== SENP3-EIF4A1 Protein SENP3-EIF4A1, Homo sapiens ==

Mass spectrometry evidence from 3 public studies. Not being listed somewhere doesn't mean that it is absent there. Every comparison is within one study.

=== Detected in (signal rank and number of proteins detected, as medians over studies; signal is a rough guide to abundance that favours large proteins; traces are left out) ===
  giant cell tumor of bone cells | rank 4200 of 7000 (1 study)
  AML cells | rank 3800 of 5700 (1 study)
  bone marrow mesenchymal stem cells | rank 4300 of 7100 (1 study)
  osteosarcoma cells | rank 4500 of 7100 (1 study)
  osteoblasts | rank 4700 of 7100 (1 study)

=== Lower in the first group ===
  day 60 vs day 5 of maturation, cTnC D65A mutant, in human iPSC-derived cardiomyocytes: 4.4x (n=3)